**Arabidopsis thaliana At2g45180 (At2g45180)**

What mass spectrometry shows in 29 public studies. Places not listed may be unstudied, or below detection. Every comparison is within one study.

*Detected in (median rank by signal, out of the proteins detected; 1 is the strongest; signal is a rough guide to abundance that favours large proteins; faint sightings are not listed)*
- seedling (Arabidopsis thaliana with Actinacidiphila bryophytorum)	no. 590 of 2400 (1 study)
- rosette	no. 610 of 2500 (5 studies, 55 to 1700)
- seedling (Arabidopsis thaliana with Actinacidiphila cocklensis)	no. 660 of 2400 (1 study)
- whole plant	no. 1400 of 6500 (3 studies, 360 to 3500)
- seedling	no. 1100 of 3800 (11 studies, middle half 550 to 1800)
- leaf epidermis	no. 1200 of 3700 (1 study)
- leaf	no. 1100 of 2600 (5 studies, 84 to 1400)
- shoot	no. 2100 of 6000 (3 studies, 340 to 2600)
- leaf epidermis (Arabidopsis thaliana with Fusarium graminearum)	no. 1600 of 3600 (1 study)

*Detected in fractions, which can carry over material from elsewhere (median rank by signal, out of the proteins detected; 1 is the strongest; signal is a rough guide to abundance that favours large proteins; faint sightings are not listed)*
- leaf, cell wall	no. 280 of 2300 (1 study)
- shoot, thylakoids	no. 440 of 2600 (1 study)

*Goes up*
- clpc1 mutant vs wild type [seedlings of Arabidopsis thaliana Col-0]: 1.6x (n=3)
- cycloheximide (24 h) vs no cycloheximide (24 h), wild type [15-day-old Arabidopsis thaliana Col-0 seedlings grown on MS agar with 1% sucrose]: 8x (n=5)

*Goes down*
- pNHP1 line vs wild type [leaves of 28-day-old Arabidopsis thaliana plants]: 8.1x (n=3)
- pNHP2 line vs wild type [leaves of 28-day-old Arabidopsis thaliana plants]: 6.6x (n=3)
- gun1-101 clpc1 double mutant (20 days) vs wild type (11 days) [seedlings of Arabidopsis thaliana Col-0]: 2.8x (n=3)
- var1-1 mutant vs wild type, under cold stress at 12 °C [whole Arabidopsis thaliana plants]: 2.8x (n=3)
- nitrogen starvation vs control with nitrogen [Arabidopsis thaliana Col-0 plants]: 58x (n=4)
- nitrogen starvation vs control with nitrogen, in atg5 knockout [Arabidopsis thaliana plants]: 320x (n=4)
- nitrogen starvation vs control with nitrogen, in atg8 nine-gene mutant [Arabidopsis thaliana plants]: 46x (n=4)